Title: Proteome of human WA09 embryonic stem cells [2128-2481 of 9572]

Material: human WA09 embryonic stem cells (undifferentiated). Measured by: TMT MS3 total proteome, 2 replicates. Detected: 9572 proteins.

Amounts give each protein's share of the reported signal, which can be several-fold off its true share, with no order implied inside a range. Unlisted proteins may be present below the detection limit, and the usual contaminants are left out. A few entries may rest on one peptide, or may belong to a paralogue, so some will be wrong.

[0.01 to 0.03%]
Symbol,Name
AARSD1,Alanyl-tRNA editing protein Aarsd1
ACAP2,"Arf-GAP with coiled-coil, ANK repeat and PH domain-containing protein 2"
AFG2A,ATPase family gene 2 protein homolog A
AGPAT4,1-acyl-sn-glycerol-3-phosphate acyltransferase delta
AIMP1,Aminoacyl tRNA synthase complex-interacting multifunctional protein 1
ALDH3A2,Aldehyde dehydrogenase family 3 member A2
ALDOC,Fructose-bisphosphate aldolase C
ANAPC7,Anaphase-promoting complex subunit 7
ANK3,Ankyrin-3
AP2A2,AP-2 complex subunit alpha-2
AP3M1,AP-3 complex subunit mu-1
AP3S1,AP-3 complex subunit sigma-1
APAF1,Apoptotic protease-activating factor 1
ARHGAP1,Rho GTPase-activating protein 1
ARID1B,AT-rich interactive domain-containing protein 1B
ARPC1A,Actin-related protein 2/3 complex subunit 1A
ARPC4,Actin-related protein 2/3 complex subunit 4
ARPC5L,Actin-related protein 2/3 complex subunit 5-like protein
ASF1A,Histone chaperone ASF1A
ASPSCR1,Tether containing UBX domain for GLUT4
ATOX1,Copper transport protein ATOX1
ATP2B2,Plasma membrane calcium-transporting ATPase 2
ATP6V1D,V-type proton ATPase subunit D
AUH,"Methylglutaconyl-CoA hydratase, mitochondrial"
B2M,Beta-2-microglobulin
B3GLCT,"Beta-1,3-glucosyltransferase"
BAG2,BAG family molecular chaperone regulator 2
BAG6,Large proline-rich protein BAG6
BAIAP2L1,BAR/IMD domain-containing adapter protein 2-like 1
BCAP29,B-cell receptor-associated protein 29
BCAS2,Pre-mRNA-splicing factor SPF27
BRD1,Bromodomain-containing protein 1
BUD31,Protein BUD31 homolog
CA14,Carbonic anhydrase 14
CASP3,Caspase-3
CAT,Catalase
CCNT2,Cyclin-T2
CD2BP2,CD2 antigen cytoplasmic tail-binding protein 2
CDC16,Cell division cycle protein 16 homolog
CDC42,Cell division control protein 42 homolog
CDH4,Cadherin-4
CDK5RAP3,CDK5 regulatory subunit-associated protein 3
CDYL,Chromodomain Y-like protein
CENPC,Centromere protein C
CENPE,Centromere-associated protein E
CGGBP1,CGG triplet repeat-binding protein 1
CHMP4A,Charged multivesicular body protein 4a
CIAO1,Probable cytosolic iron-sulfur protein assembly protein CIAO1
CISD1,CDGSH iron-sulfur domain-containing protein 1
CKAP2,Cytoskeleton-associated protein 2
CKS1B,Cyclin-dependent kinases regulatory subunit 1
CLCC1,Chloride channel CLIC-like protein 1
CLNS1A,Methylosome subunit pICln
CLPB,Mitochondrial disaggregase
CMTR1,Cap-specific mRNA (nucleoside-2'-O-)-methyltransferase 1
CNOT10,CCR4-NOT transcription complex subunit 10
CNOT11,CCR4-NOT transcription complex subunit 11
CNPY4,Protein canopy homolog 4
COPE,Coatomer subunit epsilon
COPS3,COP9 signalosome complex subunit 3
COX5A,"Cytochrome c oxidase subunit 5A, mitochondrial"
CPOX,"Oxygen-dependent coproporphyrinogen-III oxidase, mitochondrial"
CREBBP,CREB-binding protein
CSNK2B,Casein kinase II subunit beta
CSRP2,Cysteine and glycine-rich protein 2
CTTNBP2NL,CTTNBP2 N-terminal-like protein
CYB5B,Cytochrome b5 type B
DFFA,DNA fragmentation factor subunit alpha
DHFR,Dihydrofolate reductase
DHRS4,Dehydrogenase/reductase SDR family member 4
DHX40,Probable ATP-dependent RNA helicase DHX40
DIAPH2,Protein diaphanous homolog 2
DLST,"Dihydrolipoyllysine-residue succinyltransferase component of 2-oxoglutarate dehydrogenase complex, mitochondrial"
DNAJC19,Mitochondrial import inner membrane translocase subunit TIM14
DNAJC2,DnaJ homolog subfamily C member 2
DSTN,Destrin
EFNB1,Ephrin-B1
EHBP1,EH domain-binding protein 1
EIF1B,Eukaryotic translation initiation factor 1b
EIF2B2,Translation initiation factor eIF2B subunit beta
EMC7,Endoplasmic reticulum membrane protein complex subunit 7
ENSA,Alpha-endosulfine
EP300,Histone acetyltransferase p300
EPB41L3,Band 4.1-like protein 3
EPHA7,Ephrin type-A receptor 7
EPHX2,Bifunctional epoxide hydrolase 2
EPN1,Epsin-1
ESYT2,Extended synaptotagmin-2
EXOC2,Exocyst complex component 2
EXOSC2,Exosome complex component RRP4
EXOSC6,Exosome complex component MTR3
FAF1,FAS-associated factor 1
FAF2,FAS-associated factor 2
FAM114A2,Protein FAM114A2
FAM118B,Protein FAM118B
FAM234A,Protein FAM234A
FAM98A,Protein FAM98A
FAR1,Fatty acyl-CoA reductase 1
FMR1,Fragile X messenger ribonucleoprotein 1
FNBP1,Formin-binding protein 1
FXN,"Frataxin, mitochondrial"
GABPA,GA-binding protein alpha chain
GAK,Cyclin-G-associated kinase
GALM,Galactose mutarotase
GALNT2,Polypeptide N-acetylgalactosaminyltransferase 2
GCLC,Glutamate--cysteine ligase catalytic subunit
GFPT2,Glutamine--fructose-6-phosphate aminotransferase [isomerizing] 2
GFUS,GDP-L-fucose synthase
GGA2,ADP-ribosylation factor-binding protein GGA2
GIT1,ARF GTPase-activating protein GIT1
GMFB,Glia maturation factor beta
GOLGA4,Golgin subfamily A member 4
GPX8,Probable glutathione peroxidase 8
GRIPAP1,GRIP1-associated protein 1
GRN,Progranulin
GSPT2,Eukaryotic peptide chain release factor GTP-binding subunit ERF3B
GSTO1,Glutathione S-transferase omega-1
GSTZ1,Maleylacetoacetate isomerase
H2AC21,Histone H2A type 2-B
HCCS,Holocytochrome c-type synthase
HDAC1,Histone deacetylase 1
HDHD2,Haloacid dehalogenase-like hydrolase domain-containing protein 2
HEBP1,Heme-binding protein 1
HERC4,Probable E3 ubiquitin-protein ligase HERC4
HIF1AN,Hypoxia-inducible factor 1-alpha inhibitor
HINT1,Adenosine 5'-monophosphoramidase HINT1
HMMR,Hyaluronan mediated motility receptor
HTT,Huntingtin
IFT80,Intraflagellar transport protein 80 homolog
IKBIP,Inhibitor of nuclear factor kappa-B kinase-interacting protein
ILK,Scaffold protein ILK
ILKAP,Integrin-linked kinase-associated serine/threonine phosphatase 2C
ILVBL,2-hydroxyacyl-CoA lyase 2
INTS1,Integrator complex subunit 1
ITPA,Inosine triphosphate pyrophosphatase
KAT7,Histone acetyltransferase KAT7
KAT8,Histone acetyltransferase KAT8
KIF20A,Kinesin-like protein KIF20A
KIF20B,Kinesin-like protein KIF20B
KLC4,Kinesin light chain 4
LAMB1,Laminin subunit beta-1
LAMP1,Lysosome-associated membrane glycoprotein 1
LPCAT1,Lysophosphatidylcholine acyltransferase 1
LSG1,Large subunit GTPase 1 homolog
LSM14A,Protein LSM14 homolog A
LSM14B,Protein LSM14 homolog B
LSM4,U6 snRNA-associated Sm-like protein LSm4
LZTFL1,Leucine zipper transcription factor-like protein 1
MAK16,Protein MAK16 homolog
MAN2A1,Alpha-mannosidase 2
MAN2B1,Lysosomal alpha-mannosidase
MAP2K4,Dual specificity mitogen-activated protein kinase kinase 4
MAPK8IP3,C-Jun-amino-terminal kinase-interacting protein 3
MAZ,Myc-associated zinc finger protein
MCTS1,Malignant T-cell-amplified sequence 1
MECP2,Methyl-CpG-binding protein 2
MED1,Mediator of RNA polymerase II transcription subunit 1
MED17,Mediator of RNA polymerase II transcription subunit 17
MFGE8,Lactadherin
MIA2,Melanoma inhibitory activity protein 2
MIER1,Mesoderm induction early response protein 1
MLEC,Malectin
MOB1B,MOB kinase activator 1B
MOB4,MOB-like protein phocein
MOGS,Mannosyl-oligosaccharide glucosidase
MORC3,MORC family CW-type zinc finger protein 3
MPDZ,Multiple PDZ domain protein
MRPL12,Large ribosomal subunit protein bL12m
MRPL16,Large ribosomal subunit protein uL16m
MRPL2,Large ribosomal subunit protein uL2m
MRPL30,Large ribosomal subunit protein uL30m
MRPL44,Large ribosomal subunit protein mL44
MRPL58,Large ribosomal subunit protein mL62
MRPS15,Small ribosomal subunit protein uS15m
MTPN,Myotrophin
MYCBP2,E3 ubiquitin-protein ligase MYCBP2
MYO1C,Unconventional myosin-Ic
MYO5A,Unconventional myosin-Va
NAA35,"N-alpha-acetyltransferase 35, NatC auxiliary subunit"
NAA40,N-alpha-acetyltransferase 40
NAPA,Alpha-soluble NSF attachment protein
NCAPD3,Condensin-2 complex subunit D3
NCDN,Neurochondrin
NCOR1,Nuclear receptor corepressor 1
NDC1,Nucleoporin NDC1
NDUFAB1,"Acyl carrier protein, mitochondrial"
NDUFAF7,"Protein arginine methyltransferase NDUFAF7, mitochondrial"
NDUFS2,"NADH dehydrogenase [ubiquinone] iron-sulfur protein 2, mitochondrial"
NEDD1,Protein NEDD1
NEPRO,Nucleolus and neural progenitor protein
NIF3L1,NIF3-like protein 1
NMRAL1,NmrA-like family domain-containing protein 1
NOC4L,Nucleolar complex protein 4 homolog
NOVA1,RNA-binding protein Nova-1
NPC1,NPC intracellular cholesterol transporter 1
NT5C,"5'(3')-deoxyribonucleotidase, cytosolic type"
NT5DC1,5'-nucleotidase domain-containing protein 1
NUDCD3,NudC domain-containing protein 3
ORC2,Origin recognition complex subunit 2
ORC5,Origin recognition complex subunit 5
OSBPL1A,Oxysterol-binding protein-related protein 1
OTULIN,Ubiquitin thioesterase otulin
PALLD,Palladin
PBK,Lymphokine-activated killer T-cell-originated protein kinase
PC,"Pyruvate carboxylase, mitochondrial"
PCCB,"Propionyl-CoA carboxylase beta chain, mitochondrial"
PCDH1,Protocadherin-1
PDCL3,Phosducin-like protein 3
PDHX,"Pyruvate dehydrogenase protein X component, mitochondrial"
PDLIM4,PDZ and LIM domain protein 4
PDPR,"Pyruvate dehydrogenase phosphatase regulatory subunit, mitochondrial"
PEPD,Xaa-Pro dipeptidase
PFDN4,Prefoldin subunit 4
PGAM5,"Serine/threonine-protein phosphatase PGAM5, mitochondrial"
PGLS,6-phosphogluconolactonase
PHC2,Polyhomeotic-like protein 2
PHF14,PHD finger protein 14
PHF23,PHD finger protein 23
PHRF1,PHD and RING finger domain-containing protein 1
PKN1,Serine/threonine-protein kinase N1
PLXNB2,Plexin-B2
PML,Protein PML
POLB,DNA polymerase beta
POLR1G,DNA-directed RNA polymerase I subunit RPA34
POLR2E,"DNA-directed RNA polymerases I, II, and III subunit RPABC1"
POLR2J,DNA-directed RNA polymerase II subunit RPB11-a
POLR3B,DNA-directed RNA polymerase III subunit RPC2
PPAN,Suppressor of SWI4 1 homolog
PPCS,Phosphopantothenate--cysteine ligase
PPFIA1,Liprin-alpha-1
PPHLN1,Periphilin-1
PPIL2,RING-type E3 ubiquitin-protein ligase PPIL2
PPIL3,Peptidyl-prolyl cis-trans isomerase-like 3
PPP1R2,Protein phosphatase inhibitor 2
PPP1R7,Protein phosphatase 1 regulatory subunit 7
PPP1R8,Nuclear inhibitor of protein phosphatase 1
PPP4R3A,Serine/threonine-protein phosphatase 4 regulatory subunit 3A
PPP4R3B,Serine/threonine-protein phosphatase 4 regulatory subunit 3B
PQBP1,Polyglutamine-binding protein 1
PRCP,Lysosomal Pro-X carboxypeptidase
PRKAR2A,cAMP-dependent protein kinase type II-alpha regulatory subunit
PRKRA,Interferon-inducible double-stranded RNA-dependent protein kinase activator A
PRPF38A,Pre-mRNA-splicing factor 38A
PRPS1,Ribose-phosphate pyrophosphokinase 1
PTGES2,Prostaglandin E synthase 2
PTPN2,Tyrosine-protein phosphatase non-receptor type 2
PWP1,Periodic tryptophan protein 1 homolog
PYCR1,"Pyrroline-5-carboxylate reductase 1, mitochondrial"
QKI,KH domain-containing RNA-binding protein QKI
RAB11FIP1,Rab11 family-interacting protein 1
RAB21,Ras-related protein Rab-21
RAB3C,Ras-related protein Rab-3C
RASA1,Ras GTPase-activating protein 1
RASA2,Ras GTPase-activating protein 2
RBFOX2,RNA binding protein fox-1 homolog 2
RBM3,RNA-binding protein 3
RBM5,RNA-binding protein 5
REEP5,Receptor expression-enhancing protein 5
RFC2,Replication factor C subunit 2
RFC3,Replication factor C subunit 3
RNF213,E3 ubiquitin-protein ligase RNF213
RPRD2,Regulation of nuclear pre-mRNA domain-containing protein 2
RSBN1L,Lysine-specific demethylase RSBN1L
RSL24D1,Probable ribosome biogenesis protein RLP24
RTN3,Reticulon-3
SAMHD1,Deoxynucleoside triphosphate triphosphohydrolase SAMHD1
SBDS,Ribosome maturation protein SBDS
SBNO1,Protein strawberry notch homolog 1
SEC11A,Signal peptidase complex catalytic subunit SEC11A
SEH1L,Nucleoporin SEH1
SEPHS1,"Selenide, water dikinase 1"
SETDB1,Histone-lysine N-methyltransferase SETDB1
SGPL1,Sphingosine-1-phosphate lyase 1
SHROOM3,Protein Shroom3
SIRT1,NAD-dependent protein deacetylase sirtuin-1
SLC1A5,Neutral amino acid transporter B(0)
SLC25A22,Mitochondrial glutamate carrier 1
SLC4A7,Sodium bicarbonate cotransporter 3
SMAD4,Mothers against decapentaplegic homolog 4
SMAP,Small acidic protein
SMARCB1,SWI/SNF-related matrix-associated actin-dependent regulator of chromatin subfamily B member 1
SORBS2,Sorbin and SH3 domain-containing protein 2
SORL1,Sortilin-related receptor
SRBD1,S1 RNA-binding domain-containing protein 1
SRGAP2,SLIT-ROBO Rho GTPase-activating protein 2
SRPRA,Signal recognition particle receptor subunit alpha
SRSF10,Serine/arginine-rich splicing factor 10
SRSF2,Serine/arginine-rich splicing factor 2
SRSF9,Serine/arginine-rich splicing factor 9
STAMBP,STAM-binding protein
STAT3,Signal transducer and activator of transcription 3
STK3,Serine/threonine-protein kinase 3
STRIP1,Striatin-interacting protein 1
STXBP2,Syntaxin-binding protein 2
STXBP3,Syntaxin-binding protein 3
SUGP1,SURP and G-patch domain-containing protein 1
SUN1,SUN domain-containing protein 1
TACC2,Transforming acidic coiled-coil-containing protein 2
TANC1,Protein TANC1
TBC1D13,TBC1 domain family member 13
TBL1X,F-box-like/WD repeat-containing protein TBL1X
TCF20,Transcription factor 20
TELO2,Telomere length regulation protein TEL2 homolog
TERF2IP,Telomeric repeat-binding factor 2-interacting protein 1
TFIP11,Tuftelin-interacting protein 11
THOC7,THO complex subunit 7
TM9SF4,Transmembrane 9 superfamily member 4
TMA16,Translation machinery-associated protein 16
TMED10,Transmembrane emp24 domain-containing protein 10
TMED2,Transmembrane emp24 domain-containing protein 2
TMOD3,Tropomodulin-3
TMSB10,Thymosin beta-10
TMX2,Thioredoxin-related transmembrane protein 2
TMX3,Protein disulfide-isomerase TMX3
TNIK,TRAF2 and NCK-interacting protein kinase
TRAF2,TNF receptor-associated factor 2
TRIO,Triple functional domain protein
TRIP10,Cdc42-interacting protein 4
TRNT1,"CCA tRNA nucleotidyltransferase 1, mitochondrial"
TSC1,Hamartin
TTC19,"Tetratricopeptide repeat protein 19, mitochondrial"
TTC38,Tetratricopeptide repeat protein 38
TUBA1C,Tubulin alpha-1C chain
TUT4,Terminal uridylyltransferase 4
UBA5,Ubiquitin-like modifier-activating enzyme 5
UBE2K,Ubiquitin-conjugating enzyme E2 K
UBE2Q1,Ubiquitin-conjugating enzyme E2 Q1
UBE4A,Ubiquitin conjugation factor E4 A
UBE4B,Ubiquitin conjugation factor E4 B
UBR7,Putative E3 ubiquitin-protein ligase UBR7
UBXN4,UBX domain-containing protein 4
USF2,Upstream stimulatory factor 2
USP36,Ubiquitin carboxyl-terminal hydrolase 36
UTP4,U3 small nucleolar RNA-associated protein 4 homolog
VIRMA,Protein virilizer homolog
VPS13C,Intermembrane lipid transfer protein VPS13C
VPS33B,Vacuolar protein sorting-associated protein 33B
VPS36,Vacuolar protein-sorting-associated protein 36
VPS45,Vacuolar protein sorting-associated protein 45
VTA1,Vacuolar protein sorting-associated protein VTA1 homolog
WASH2P,WAS protein family homolog 2
WASHC5,WASH complex subunit 5
WASL,Actin nucleation-promoting factor WASL
WDR89,WD repeat-containing protein 89
WIZ,Protein Wiz
YES1,Tyrosine-protein kinase Yes
YKT6,Synaptobrevin homolog YKT6
YTHDC2,3'-5' RNA helicase YTHDC2
YTHDF1,YTH domain-containing family protein 1
ZC3H7B,Zinc finger CCCH domain-containing protein 7B
ZC3HC1,Zinc finger C3HC-type protein 1
ZCCHC8,Zinc finger CCHC domain-containing protein 8
ZNF219,Zinc finger protein 219
ZNF706,Zinc finger protein 706